Title: Human amniotic fluid at about 31-33 versus about 20 weeks of gestation

Amniotic fluid from early third-trimester amniocenteses was compared with mid-trimester fluid, each sample from a different pregnancy. Albumin was removed before digestion. Over this period the fetal lungs, gut and skin mature and shed more secretions and cells into the fluid.

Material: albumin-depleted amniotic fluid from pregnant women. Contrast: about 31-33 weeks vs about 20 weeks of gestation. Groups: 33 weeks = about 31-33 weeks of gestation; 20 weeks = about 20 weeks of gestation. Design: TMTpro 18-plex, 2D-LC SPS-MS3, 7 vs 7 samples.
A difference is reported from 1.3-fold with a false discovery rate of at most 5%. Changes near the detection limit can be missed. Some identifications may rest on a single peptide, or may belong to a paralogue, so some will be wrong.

Of 1367 proteins compared, 198 were higher and 178 lower in “33 weeks” than in “20 weeks”.

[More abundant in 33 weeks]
LEG1 – Protein LEG1 homolog [Q6P5S2]; 29-fold
ZG16B – Pancreatic adenocarcinoma up-regulated factor [Q96DA0]; 12-fold
LTF – Lactotransferrin [P02788]; 11-fold
LYZ – Lysozyme C [P61626]; 9-fold
S100A8 – Protein S100-A8 [P05109]; 8.3-fold
S100A9 – Protein S100-A9 [P06702]; 7.1-fold
CLCA4 – Calcium-activated chloride channel regulator 4 [Q14CN2]; 7.1-fold
SFTPD – Pulmonary surfactant-associated protein D [P35247]; 7-fold
TCN1 – Transcobalamin-1 [P20061]; 6.7-fold
MUC7 – Mucin-7 [Q8TAX7]; 6.4-fold
BPIFB2 – BPI fold-containing family B member 2 [Q8N4F0]; 6.3-fold
LIPF – Gastric triacylglycerol lipase [P07098]; 5.6-fold
SLPI – Antileukoproteinase [P03973]; 5.6-fold
CSTB – Cystatin-B [P04080]; 4.8-fold
CRNN – Cornulin [Q9UBG3]; 4.7-fold
SCGB1C2 – Secretoglobin family 1C member 2 [P0DMR2]; 4.4-fold
PIGR – Polymeric immunoglobulin receptor [P01833]; 4.4-fold
NME2 – Nucleoside diphosphate kinase B [P22392]; 4.3-fold
CHAD – Chondroadherin [O15335]; 4.3-fold
SERPINB1 – Leukocyte elastase inhibitor [P30740]; 4.2-fold
DSG3 – Desmoglein-3 [P32926]; 4-fold
NAPSA – Napsin-A [O96009]; 3.8-fold
PENK – Proenkephalin-A [P01210]; 3.8-fold
IL1RN – Interleukin-1 receptor antagonist protein [P18510]; 3.7-fold
FABP5 – Fatty acid-binding protein 5 [Q01469]; 3.7-fold
LPO – Lactoperoxidase [P22079]; 3.7-fold
PEBP4 – Phosphatidylethanolamine-binding protein 4 [Q96S96]; 3.6-fold
TMPRSS11D – Transmembrane protease serine 11D [O60235]; 3.6-fold
ADIRF – Adipogenesis regulatory factor [Q15847]; 3.5-fold
KLK11 – Kallikrein-11 [Q9UBX7]; 3.5-fold
PKP1 – Plakophilin-1 [Q13835]; 3.4-fold
SULF2 – Extracellular sulfatase Sulf-2 [Q8IWU5]; 3.4-fold
SCGB1A1 – Uteroglobin [P11684]; 3.4-fold
ICAM1 – Intercellular adhesion molecule 1 [P05362]; 3.3-fold
HSPB1 – Heat shock protein beta-1 [P04792]; 3.1-fold
OS9 – Protein OS-9 [Q13438]; 3-fold
HMCN2 – Hemicentin-2 [Q8NDA2]; 2.9-fold
SERPINB5 – Serpin B5 [P36952]; 2.9-fold
PAPPA – Pappalysin-1 [Q13219]; 2.9-fold
PSG1 – Pregnancy-specific beta-1-glycoprotein 1 [P11464]; 2.9-fold
ERO1A – ERO1-like protein alpha [Q96HE7]; 2.8-fold
BPIFB4 – BPI fold-containing family B member 4 [P59827]; 2.8-fold
VMO1 – Vitelline membrane outer layer protein 1 homolog [Q7Z5L0]; 2.8-fold
SERPINA12 – Serpin A12 [Q8IW75]; 2.8-fold
PSG4 – Pregnancy-specific beta-1-glycoprotein 4 [Q00888]; 2.7-fold
TXN – Thioredoxin [P10599]; 2.7-fold
HMGA1 – High mobility group protein HMG-I/HMG-Y [P17096]; 2.6-fold
PI15 – Peptidase inhibitor 15 [O43692]; 2.6-fold
PSG11 – Pregnancy-specific beta-1-glycoprotein 11 [Q9UQ72]; 2.6-fold
TMPRSS11E – Transmembrane protease serine 11E [Q9UL52]; 2.6-fold
UMOD – Uromodulin [P07911]; 2.6-fold
GNS – N-acetylglucosamine-6-sulfatase [P15586]; 2.6-fold
CTSH – Pro-cathepsin H [P09668]; 2.6-fold
SECTM1 – Secreted and transmembrane protein 1 [Q8WVN6]; 2.6-fold
CRISP3 – Cysteine-rich secretory protein 3 [P54108]; 2.5-fold
SERPINB13 – Serpin B13 [Q9UIV8]; 2.5-fold
FAM3D – Protein FAM3D [Q96BQ1]; 2.5-fold
ADM – Pro-adrenomedullin [P35318]; 2.5-fold
AHNAK – Neuroblast differentiation-associated protein AHNAK [Q09666]; 2.4-fold
ENPP1 – Ectonucleotide pyrophosphatase/phosphodiesterase family member 1 [P22413]; 2.4-fold
CTSV – Cathepsin L2 [O60911]; 2.3-fold
SUSD2 – Sushi domain-containing protein 2 [Q9UGT4]; 2.3-fold
LALBA – Alpha-lactalbumin [P00709]; 2.3-fold
SFTPA2 – Pulmonary surfactant-associated protein A2 [Q8IWL1]; 2.3-fold
PRDX1 – Peroxiredoxin-1 [Q06830]; 2.3-fold
PAPPA2 – Pappalysin-2 [Q9BXP8]; 2.3-fold
DSP – Desmoplakin [P15924]; 2.3-fold
GLG1 – Golgi apparatus protein 1 [Q92896]; 2.3-fold
CRABP2 – Cellular retinoic acid-binding protein 2 [P29373]; 2.2-fold
MUC5B – Mucin-5B [Q9HC84]; 2.2-fold
NME1 – Nucleoside diphosphate kinase A [P15531]; 2.2-fold
S100A11 – Protein S100-A11 [P31949]; 2.2-fold
IVL – Involucrin [P07476]; 2.2-fold
PGD – 6-phosphogluconate dehydrogenase, decarboxylating [P52209]; 2.2-fold
MGAM – Maltase-glucoamylase [O43451]; 2.2-fold
PSG2 – Pregnancy-specific beta-1-glycoprotein 2 [P11465]; 2.2-fold
S100A6 – Protein S100-A6 [P06703]; 2.2-fold
GPM6A – Neuronal membrane glycoprotein M6-a [P51674]; 2.2-fold
ENDOU – Uridylate-specific endoribonuclease [P21128]; 2.2-fold
H1-4 – Histone H1.4 [P10412]; 2.1-fold
PSG8 – Pregnancy-specific beta-1-glycoprotein 8 [Q9UQ74]; 2.1-fold
RNASE2 – Non-secretory ribonuclease [P10153]; 2.1-fold
PSG9 – Pregnancy-specific beta-1-glycoprotein 9 [Q00887]; 2.1-fold
NUCB2 – Nucleobindin-2 [P80303]; 2.1-fold
ANXA1 – Annexin A1 [P04083]; 2.1-fold
BPIFB1 – BPI fold-containing family B member 1 [Q8TDL5]; 2.1-fold
C16orf89 – UPF0764 protein C16orf89 [Q6UX73]; 2.1-fold
KLK13 – Kallikrein-13 [Q9UKR3]; 2.1-fold
ALDOA – Fructose-bisphosphate aldolase A [P04075]; 2.1-fold
DPP7 – Dipeptidyl peptidase 2 [Q9UHL4]; 2.1-fold
FOLR1 – Folate receptor alpha [P15328]; 2.1-fold
CD59 – CD59 glycoprotein [P13987]; 2-fold
MSLN – Mesothelin [Q13421]; 2-fold
AMY2A – Pancreatic alpha-amylase [P04746]; 2-fold
PRSS27 – Serine protease 27 [Q9BQR3]; 2-fold
PPL – Periplakin [O60437]; 2-fold
DPT – Dermatopontin [Q07507]; 2-fold
LCN15 – Lipocalin-15 [Q6UWW0]; 1.9-fold
SELENBP1 – Methanethiol oxidase [Q13228]; 1.9-fold
S100A14 – Protein S100-A14 [Q9HCY8]; 1.9-fold
MGP – Matrix Gla protein [P08493]; 1.9-fold
CSH1 – Chorionic somatomammotropin hormone 1 [P0DML2]; 1.9-fold
B3GNT7 – UDP-GlcNAc:betaGal beta-1,3-N-acetylglucosaminyltransferase 7 [Q8NFL0]; 1.9-fold
SIAE – Sialate O-acetylesterase [Q9HAT2]; 1.9-fold
SERPINE1 – Plasminogen activator inhibitor 1 [P05121]; 1.9-fold
CAST – Calpastatin [P20810]; 1.9-fold
ADH7 – All-trans-retinol dehydrogenase [NAD(+)] ADH7 [P40394]; 1.8-fold
ANXA2 – Annexin A2 [P07355]; 1.8-fold
BLMH – Bleomycin hydrolase [Q13867]; 1.8-fold
RPLP2 – Large ribosomal subunit protein P2 [P05387]; 1.8-fold
TP53I3 – Quinone oxidoreductase PIG3 [Q53FA7]; 1.8-fold
KLK10 – Kallikrein-10 [O43240]; 1.8-fold
CFL1 – Cofilin-1 [P23528]; 1.8-fold
PSG6 – Pregnancy-specific beta-1-glycoprotein 6 [Q00889]; 1.8-fold
PHPT1 – 14 kDa phosphohistidine phosphatase [Q9NRX4]; 1.8-fold
ARG1 – Arginase-1 [P05089]; 1.8-fold
A2ML1 – Alpha-2-macroglobulin-like protein 1 [A8K2U0]; 1.8-fold
GBP6 – Guanylate-binding protein 6 [Q6ZN66]; 1.8-fold
RETN – Resistin [Q9HD89]; 1.8-fold
PPIB – Peptidyl-prolyl cis-trans isomerase B [P23284]; 1.7-fold
TPI1 – Triosephosphate isomerase [P60174]; 1.7-fold
PEBP1 – Phosphatidylethanolamine-binding protein 1 [P30086]; 1.7-fold
SCEL – Sciellin [O95171]; 1.7-fold
S100A10 – Protein S100-A10 [P60903]; 1.7-fold
NCL – Nucleolin [P19338]; 1.7-fold
CPE – Carboxypeptidase E [P16870]; 1.7-fold
SERBP1 – SERPINE1 mRNA-binding protein 1 [Q8NC51]; 1.7-fold
SFTPB – Pulmonary surfactant-associated protein B [P07988]; 1.7-fold
RPS12 – Small ribosomal subunit protein eS12 [P25398]; 1.7-fold
ANG – Angiogenin [P03950]; 1.7-fold
ALDOC – Fructose-bisphosphate aldolase C [P09972]; 1.7-fold
S100A4 – Protein S100-A4 [P26447]; 1.7-fold
PTGDS – Prostaglandin-H2 D-isomerase [P41222]; 1.6-fold
QPCT – Glutaminyl-peptide cyclotransferase [Q16769]; 1.6-fold
INHA – Inhibin alpha chain [P05111]; 1.6-fold
GPRC5A – Retinoic acid-induced protein 3 [Q8NFJ5]; 1.6-fold
CTSC – Dipeptidyl peptidase 1 [P53634]; 1.6-fold
EVPL – Envoplakin [Q92817]; 1.6-fold
CD44 – CD44 antigen [P16070]; 1.6-fold
ADAM12 – Disintegrin and metalloproteinase domain-containing protein 12 [O43184]; 1.6-fold
TPPP3 – Tubulin polymerization-promoting protein family member 3 [Q9BW30]; 1.6-fold
IGLC7 – Immunoglobulin lambda constant 7 [A0M8Q6]; 1.6-fold
PRDX6 – Peroxiredoxin-6 [P30041]; 1.6-fold
MUC1 – Mucin-1 [P15941]; 1.6-fold
TPD52 – Tumor protein D52 [P55327]; 1.6-fold
CTSD – Cathepsin D [P07339]; 1.6-fold
CLEC3B – Tetranectin [P05452]; 1.5-fold
TMOD3 – Tropomodulin-3 [Q9NYL9]; 1.5-fold
HEXB – Beta-hexosaminidase subunit beta [P07686]; 1.5-fold
HNRNPA2B1 – Heterogeneous nuclear ribonucleoproteins A2/B1 [P22626]; 1.5-fold
DBI – Acyl-CoA-binding protein [P07108]; 1.5-fold
HMCN1 – Hemicentin-1 [Q96RW7]; 1.5-fold
TNFRSF14 – Tumor necrosis factor receptor superfamily member 14 [Q92956]; 1.5-fold
CUTA – Protein CutA [O60888]; 1.5-fold
ENO1 – Alpha-enolase [P06733]; 1.5-fold
PRDX2 – Peroxiredoxin-2 [P32119]; 1.5-fold
UBE2L3 – Ubiquitin-conjugating enzyme E2 L3 [P68036]; 1.5-fold
UBB – Polyubiquitin-B [P0CG47]; 1.5-fold
LAMP1 – Lysosome-associated membrane glycoprotein 1 [P11279]; 1.5-fold
PNP – Purine nucleoside phosphorylase [P00491]; 1.5-fold
PPIA – Peptidyl-prolyl cis-trans isomerase A [P62937]; 1.5-fold
ME1 – NADP-dependent malic enzyme [P48163]; 1.5-fold
ENPEP – Glutamyl aminopeptidase [Q07075]; 1.5-fold
PSAP – Prosaposin [P07602]; 1.5-fold
HSPA1A – Heat shock 70 kDa protein 1A [P0DMV8]; 1.5-fold
RNH1 – Ribonuclease inhibitor [P13489]; 1.5-fold
LDHA – L-lactate dehydrogenase A chain [P00338]; 1.5-fold
CAPN1 – Calpain-1 catalytic subunit [P07384]; 1.5-fold
GAPDH – Glyceraldehyde-3-phosphate dehydrogenase [P04406]; 1.4-fold
RDX – Radixin [P35241]; 1.4-fold
RNASE4 – Ribonuclease 4 [P34096]; 1.4-fold
ANXA8 – Annexin A8 [P13928]; 1.4-fold
CFB – Complement factor B [P00751]; 1.4-fold
CYCS – Cytochrome c [P99999]; 1.4-fold
GAA – Lysosomal alpha-glucosidase [P10253]; 1.4-fold
DSTN – Destrin [P60981]; 1.4-fold
UGP2 – UTP--glucose-1-phosphate uridylyltransferase [Q16851]; 1.4-fold
SFN – 14-3-3 protein sigma [P31947]; 1.4-fold
UBE2V1 – Ubiquitin-conjugating enzyme E2 variant 1 [Q13404]; 1.4-fold
GPI – Glucose-6-phosphate isomerase [P06744]; 1.4-fold
GSTP1 – Glutathione S-transferase P [P09211]; 1.4-fold
NCCRP1 – F-box only protein 50 [Q6ZVX7]; 1.4-fold
DYNLL1 – Dynein light chain 1, cytoplasmic [P63167]; 1.4-fold
IGLV2-11 – Immunoglobulin lambda variable 2-11 [P01706]; 1.4-fold
B4GAT1 – Beta-1,4-glucuronyltransferase 1 [O43505]; 1.4-fold
HAVCR2 – Hepatitis A virus cellular receptor 2 [Q8TDQ0]; 1.4-fold
CSF1 – Macrophage colony-stimulating factor 1 [P09603]; 1.4-fold
PLS3 – Plastin-3 [P13797]; 1.4-fold
LAMP2 – Lysosome-associated membrane glycoprotein 2 [P13473]; 1.4-fold
PKM – Pyruvate kinase PKM [P14618]; 1.4-fold
PLBD2 – Putative phospholipase B-like 2 [Q8NHP8]; 1.3-fold
BROX – BRO1 domain-containing protein BROX [Q5VW32]; 1.3-fold
PITHD1 – PITH domain-containing protein 1 [Q9GZP4]; 1.3-fold
GPC4 – Glypican-4 [O75487]; 1.3-fold
PARK7 – Parkinson disease protein 7 [Q99497]; 1.3-fold
ARPC2 – Actin-related protein 2/3 complex subunit 2 [O15144]; 1.3-fold
MDH1 – Malate dehydrogenase, cytoplasmic [P40925]; 1.3-fold
CILP2 – Cartilage intermediate layer protein 2 [Q8IUL8]; 1.3-fold

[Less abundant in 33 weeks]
ITGA1 – Integrin alpha-1 [P56199]; 8.1-fold
SI – Sucrase-isomaltase, intestinal [P14410]; 8-fold
MEP1A – Meprin A subunit alpha [Q16819]; 7.9-fold
MUC13 – Mucin-13 [Q9H3R2]; 7.6-fold
CLCA1 – Calcium-activated chloride channel regulator 1 [A8K7I4]; 7-fold
HAPLN1 – Hyaluronan and proteoglycan link protein 1 [P10915]; 6.7-fold
IGSF1 – Immunoglobulin superfamily member 1 [Q8N6C5]; 5-fold
XPNPEP2 – Xaa-Pro aminopeptidase 2 [O43895]; 4.7-fold
NT5E – 5'-nucleotidase [P21589]; 4.3-fold
PAEP – Glycodelin [P09466]; 4.3-fold
FTL – Ferritin light chain [P02792]; 4.2-fold
AFP – Alpha-fetoprotein [P02771]; 4.2-fold
GGT1 – Glutathione hydrolase 1 proenzyme [P19440]; 3.7-fold
COL1A1 – Collagen alpha-1(I) chain [P02452]; 3.7-fold
LAMB1 – Laminin subunit beta-1 [P07942]; 3.6-fold
DCN – Decorin [P07585]; 3.3-fold
TGFBI – Transforming growth factor-beta-induced protein ig-h3 [Q15582]; 3.2-fold
LAMC1 – Laminin subunit gamma-1 [P11047]; 3.1-fold
ANPEP – Aminopeptidase N [P15144]; 3.1-fold
LAMA2 – Laminin subunit alpha-2 [P24043]; 3.1-fold
COL3A1 – Collagen alpha-1(III) chain [P02461]; 3-fold
LAMB3 – Laminin subunit beta-3 [Q13751]; 3-fold
FMOD – Fibromodulin [Q06828]; 2.9-fold
SCGB3A1 – Secretoglobin family 3A member 1 [Q96QR1]; 2.9-fold
COL1A2 – Collagen alpha-2(I) chain [P08123]; 2.9-fold
POSTN – Periostin [Q15063]; 2.7-fold
GDA – Guanine deaminase [Q9Y2T3]; 2.7-fold
OLFML3 – Olfactomedin-like protein 3 [Q9NRN5]; 2.7-fold
VCAN – Versican core protein [P13611]; 2.7-fold
ACE2 – Angiotensin-converting enzyme 2 [Q9BYF1]; 2.6-fold
SPARC – SPARC [P09486]; 2.6-fold
F13A1 – Coagulation factor XIII A chain [P00488]; 2.5-fold
PLOD2 – Procollagen-lysine,2-oxoglutarate 5-dioxygenase 2 [O00469]; 2.5-fold
SRPX – Sushi repeat-containing protein SRPX [P78539]; 2.4-fold
FCGBP – IgGFc-binding protein [Q9Y6R7]; 2.3-fold
LAMC2 – Laminin subunit gamma-2 [Q13753]; 2.3-fold
TNXB – Tenascin-X [P22105]; 2.3-fold
CTHRC1 – Collagen triple helix repeat-containing protein 1 [Q96CG8]; 2.3-fold
COLEC12 – Collectin-12 [Q5KU26]; 2.3-fold
LAMA3 – Laminin subunit alpha-3 [Q16787]; 2.3-fold
MFGE8 – Lactadherin [Q08431]; 2.3-fold
HTRA3 – Serine protease HTRA3 [P83110]; 2.3-fold
PLTP – Phospholipid transfer protein [P55058]; 2.3-fold
COL5A2 – Collagen alpha-2(V) chain [P05997]; 2.2-fold
MXRA5 – Matrix-remodeling-associated protein 5 [Q9NR99]; 2.2-fold
FABP1 – Fatty acid-binding protein, liver [P07148]; 2.2-fold
MRC2 – C-type mannose receptor 2 [Q9UBG0]; 2.2-fold
ITGB1 – Integrin beta-1 [P05556]; 2.1-fold
CHGA – Chromogranin-A [P10645]; 2.1-fold
COL5A1 – Collagen alpha-1(V) chain [P20908]; 2.1-fold
SVEP1 – Sushi, von Willebrand factor type A, EGF and pentraxin domain-containing protein 1 [Q4LDE5]; 2.1-fold
SGCE – Epsilon-sarcoglycan [O43556]; 2.1-fold
AEBP1 – Adipocyte enhancer-binding protein 1 [Q8IUX7]; 2.1-fold
CDH15 – Cadherin-15 [P55291]; 2-fold
CDHR5 – Cadherin-related family member 5 [Q9HBB8]; 2-fold
SPON1 – Spondin-1 [Q9HCB6]; 2-fold
APOE – Apolipoprotein E [P02649]; 2-fold
PCOLCE – Procollagen C-endopeptidase enhancer 1 [Q15113]; 2-fold
TGFBR3 – Transforming growth factor beta receptor type 3 [Q03167]; 2-fold
DKK3 – Dickkopf-related protein 3 [Q9UBP4]; 2-fold
FBLN1 – Fibulin-1 [P23142]; 2-fold
LAMC3 – Laminin subunit gamma-3 [Q9Y6N6]; 2-fold
IGFBP7 – Insulin-like growth factor-binding protein 7 [Q16270]; 1.9-fold
EHD1 – EH domain-containing protein 1 [Q9H4M9]; 1.9-fold
DEFA1 – Neutrophil defensin 1 [P59665]; 1.9-fold
C1QC – Complement C1q subcomponent subunit C [P02747]; 1.9-fold
SCGB3A2 – Secretoglobin family 3A member 2 [Q96PL1]; 1.9-fold
CPA1 – Carboxypeptidase A1 [P15085]; 1.9-fold
FBN1 – Fibrillin-1 [P35555]; 1.9-fold
CD163 – Scavenger receptor cysteine-rich type 1 protein M130 [Q86VB7]; 1.9-fold
ADGRE5 – Adhesion G protein-coupled receptor E5 [P48960]; 1.9-fold
FAT4 – Protocadherin Fat 4 [Q6V0I7]; 1.9-fold
BGN – Biglycan [P21810]; 1.9-fold
C1R – Complement C1r subcomponent [P00736]; 1.9-fold
MATN2 – Matrilin-2 [O00339]; 1.8-fold
APOA1 – Apolipoprotein A-I [P02647]; 1.8-fold
ACE – Angiotensin-converting enzyme [P12821]; 1.8-fold
EXT2 – Exostosin-2 [Q93063]; 1.8-fold
COL7A1 – Collagen alpha-1(VII) chain [Q02388]; 1.8-fold
FBLN2 – Fibulin-2 [P98095]; 1.8-fold
FN1 – Fibronectin [P02751]; 1.8-fold
MME – Neprilysin [P08473]; 1.8-fold
OGN – Mimecan [P20774]; 1.7-fold
C1QB – Complement C1q subcomponent subunit B [P02746]; 1.7-fold
CDON – Cell adhesion molecule-related/down-regulated by oncogenes [Q4KMG0]; 1.7-fold
GLIPR2 – Golgi-associated plant pathogenesis-related protein 1 [Q9H4G4]; 1.7-fold
PTK7 – Inactive tyrosine-protein kinase 7 [Q13308]; 1.7-fold
LOXL2 – Lysyl oxidase homolog 2 [Q9Y4K0]; 1.7-fold
LTBP1 – Latent-transforming growth factor beta-binding protein 1 [Q14766]; 1.7-fold
FOLH1 – Glutamate carboxypeptidase 2 [Q04609]; 1.7-fold
ACO1 – Cytoplasmic aconitate hydratase [P21399]; 1.7-fold
PEPD – Xaa-Pro dipeptidase [P12955]; 1.7-fold
EMILIN2 – EMILIN-2 [Q9BXX0]; 1.7-fold
COLEC11 – Collectin-11 [Q9BWP8]; 1.7-fold
SPINK1 – Serine protease inhibitor Kazal-type 1 [P00995]; 1.7-fold
RCN1 – Reticulocalbin-1 [Q15293]; 1.7-fold
COL6A2 – Collagen alpha-2(VI) chain [P12110]; 1.7-fold
SUSD5 – Sushi domain-containing protein 5 [O60279]; 1.7-fold
EXT1 – Exostosin-1 [Q16394]; 1.6-fold
FAM3C – Protein FAM3C [Q92520]; 1.6-fold
MAN1A1 – Mannosyl-oligosaccharide 1,2-alpha-mannosidase IA [P33908]; 1.6-fold
NID2 – Nidogen-2 [Q14112]; 1.6-fold
PAMR1 – Inactive serine protease PAMR1 [Q6UXH9]; 1.6-fold
FBN2 – Fibrillin-2 [P35556]; 1.6-fold
BMP1 – Bone morphogenetic protein 1 [P13497]; 1.6-fold
RCN3 – Reticulocalbin-3 [Q96D15]; 1.6-fold
PLXDC2 – Plexin domain-containing protein 2 [Q6UX71]; 1.6-fold
FSCN1 – Fascin [Q16658]; 1.6-fold
OXT – Oxytocin-neurophysin 1 [P01178]; 1.6-fold
ADAMTS1 – A disintegrin and metalloproteinase with thrombospondin motifs 1 [Q9UHI8]; 1.6-fold
EFNB2 – Ephrin-B2 [P52799]; 1.6-fold
BST1 – ADP-ribosyl cyclase/cyclic ADP-ribose hydrolase 2 [Q10588]; 1.6-fold
VSIG4 – V-set and immunoglobulin domain-containing protein 4 [Q9Y279]; 1.6-fold
CNTN6 – Contactin-6 [Q9UQ52]; 1.6-fold
COL14A1 – Collagen alpha-1(XIV) chain [Q05707]; 1.6-fold
HGF – Hepatocyte growth factor [P14210]; 1.5-fold
CSPG4 – Chondroitin sulfate proteoglycan 4 [Q6UVK1]; 1.5-fold
DSG2 – Desmoglein-2 [Q14126]; 1.5-fold
EXTL2 – Exostosin-like 2 [Q9UBQ6]; 1.5-fold
PTPRF – Receptor-type tyrosine-protein phosphatase F [P10586]; 1.5-fold
FAH – Fumarylacetoacetase [P16930]; 1.5-fold
LUM – Lumican [P51884]; 1.5-fold
F13B – Coagulation factor XIII B chain [P05160]; 1.5-fold
THBS3 – Thrombospondin-3 [P49746]; 1.5-fold
BPNT1 – 3'(2'),5'-bisphosphate nucleotidase 1 [O95861]; 1.5-fold
RBP1 – Retinol-binding protein 1 [P09455]; 1.5-fold
RGMB – Repulsive guidance molecule B [Q6NW40]; 1.5-fold
TNFRSF21 – Tumor necrosis factor receptor superfamily member 21 [O75509]; 1.5-fold
CCN3 – CCN family member 3 [P48745]; 1.5-fold
SKP1 – S-phase kinase-associated protein 1 [P63208]; 1.5-fold
YWHAH – 14-3-3 protein eta [Q04917]; 1.5-fold
SERPINB9 – Serpin B9 [P50453]; 1.5-fold
DAG1 – Dystroglycan 1 [Q14118]; 1.5-fold
COL15A1 – Collagen alpha-1(XV) chain [P39059]; 1.5-fold
MUC16 – Mucin-16 [Q8WXI7]; 1.5-fold
GNPTG – N-acetylglucosamine-1-phosphotransferase subunit gamma [Q9UJJ9]; 1.4-fold
PAPLN – Papilin [O95428]; 1.4-fold
SPINT1 – Kunitz-type protease inhibitor 1 [O43278]; 1.4-fold
GALNT5 – Polypeptide N-acetylgalactosaminyltransferase 5 [Q7Z7M9]; 1.4-fold
TNFRSF8 – Tumor necrosis factor receptor superfamily member 8 [P28908]; 1.4-fold
LDLR – Low-density lipoprotein receptor [P01130]; 1.4-fold
CLSTN1 – Calsyntenin-1 [O94985]; 1.4-fold
COL12A1 – Collagen alpha-1(XII) chain [Q99715]; 1.4-fold
PROS1 – Vitamin K-dependent protein S [P07225]; 1.4-fold
BPNT2 – Golgi-resident adenosine 3',5'-bisphosphate 3'-phosphatase [Q9NX62]; 1.4-fold
MYOF – Myoferlin [Q9NZM1]; 1.4-fold
MRC1 – Macrophage mannose receptor 1 [P22897]; 1.4-fold
CLU – Clusterin [P10909]; 1.4-fold
EFEMP2 – EGF-containing fibulin-like extracellular matrix protein 2 [O95967]; 1.4-fold
CDH11 – Cadherin-11 [P55287]; 1.4-fold
FRZB – Secreted frizzled-related protein 3 [Q92765]; 1.4-fold
PI3 – Elafin [P19957]; 1.4-fold
ACTB – Actin, cytoplasmic 1 [P60709]; 1.4-fold
PDGFRB – Platelet-derived growth factor receptor beta [P09619]; 1.4-fold
AXL – Tyrosine-protein kinase receptor UFO [P30530]; 1.4-fold
ARF3 – ADP-ribosylation factor 3 [P61204]; 1.4-fold
ILF3 – Interleukin enhancer-binding factor 3 [Q12906]; 1.4-fold
SARS1 – Serine--tRNA ligase, cytoplasmic [P49591]; 1.4-fold
ERAP1 – Endoplasmic reticulum aminopeptidase 1 [Q9NZ08]; 1.4-fold
B4GALT1 – Beta-1,4-galactosyltransferase 1 [P15291]; 1.4-fold
RNPEP – Aminopeptidase B [Q9H4A4]; 1.4-fold
PTPRD – Receptor-type tyrosine-protein phosphatase delta [P23468]; 1.4-fold
CLIC1 – Chloride intracellular channel protein 1 [O00299]; 1.4-fold
GLB1 – Beta-galactosidase [P16278]; 1.3-fold
IGF2R – Cation-independent mannose-6-phosphate receptor [P11717]; 1.3-fold
PRKCSH – Glucosidase 2 subunit beta [P14314]; 1.3-fold
SORD – Sorbitol dehydrogenase [Q00796]; 1.3-fold
HGFAC – Hepatocyte growth factor activator serine protease [Q04756]; 1.3-fold
LRP1 – Prolow-density lipoprotein receptor-related protein 1 [Q07954]; 1.3-fold
ASS1 – Argininosuccinate synthase [P00966]; 1.3-fold
IL6ST – Interleukin-6 receptor subunit beta [P40189]; 1.3-fold
SELENOP – Selenoprotein P [P49908]; 1.3-fold
LOXL3 – Lysyl oxidase homolog 3 [P58215]; 1.3-fold
AKR1B1 – Aldo-keto reductase family 1 member B1 [P15121]; 1.3-fold
ISLR – Immunoglobulin superfamily containing leucine-rich repeat protein [O14498]; 1.3-fold
ADGRG6 – Adhesion G-protein coupled receptor G6 [Q86SQ4]; 1.3-fold
ADAMTSL4 – ADAMTS-like protein 4 [Q6UY14]; 1.3-fold
ANTXR1 – Anthrax toxin receptor 1 [Q9H6X2]; 1.3-fold

LEG1, ZG16B, lactotransferrin, lysozyme and S100A8/S100A9 show the largest increases, alongside squamous epithelial proteins such as cornulin, involucrin and desmoglein-3 and gastric lipase. Intestinal brush-border proteins (sucrase-isomaltase, meprin A, mucin-13, aminopeptidase N), the decidual protein glycodelin and extracellular matrix proteins decline. Reasons for amniocentesis late in pregnancy differ from those at mid-gestation, which may add to the contrast.